## Polar metabolites in Prochlorococcus MED4 cultures 36 hours after high-dose P-SSP7 infection

Non-axenic Prochlorococcus marinus MED4 cultures infected with the T7-like cyanophage P-SSP7 at about 0.7 viruses per host cell were compared with uninfected cultures at 36 hours. Particulate polar metabolites were measured by HILIC LC-MS in positive mode. By this time many infected cells have completed their lytic cycle.

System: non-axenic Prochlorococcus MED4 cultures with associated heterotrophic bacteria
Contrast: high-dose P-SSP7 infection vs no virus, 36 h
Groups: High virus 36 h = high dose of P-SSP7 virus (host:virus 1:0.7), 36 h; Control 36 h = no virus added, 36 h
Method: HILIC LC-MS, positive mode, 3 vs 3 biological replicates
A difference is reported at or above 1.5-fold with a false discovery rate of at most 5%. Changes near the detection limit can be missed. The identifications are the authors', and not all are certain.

Of 39 compounds compared, 4 were higher and 8 lower in “High virus 36 h” than in “Control 36 h”.

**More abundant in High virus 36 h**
Hypotaurine; 4.8-fold, 3/3 agree, q=0.006
Proline; 2.8-fold, 3/3 agree, q=0.006
Ergothioneine; 2.3-fold, 3/3 agree, q=0.01
Dimethylsulfoniopropionate; 2.3-fold, 3/3 agree, q=0.02

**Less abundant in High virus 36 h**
Ophthalmic acid; 30-fold, 3/3 agree, q=5e-06
Aspartic acid; 14-fold, 3/3 agree, q=2e-05
Glutathione disulfide; 14-fold, 3/3 agree, q=0.0005
Threonine; 4.7-fold, 3/3 agree, q=0.0005
Asparagine; 4.5-fold, 2/2 agree, q=0.004
Glutamic acid; 3-fold, 3/3 agree, q=0.003
Glutamine; 2.4-fold, 3/3 agree, q=0.03
Serine; 2.2-fold, 3/3 agree, q=0.01

Ophthalmic acid and glutathione disulfide drop sharply in infected cultures, as do aspartic acid, threonine, asparagine and other amino acids. Sulfur-containing compounds such as hypotaurine, ergothioneine and dimethylsulfoniopropionate rise. Values are per volume of culture, so host lysis and the heterotrophic bacteria present shape these differences alongside per-cell metabolic change.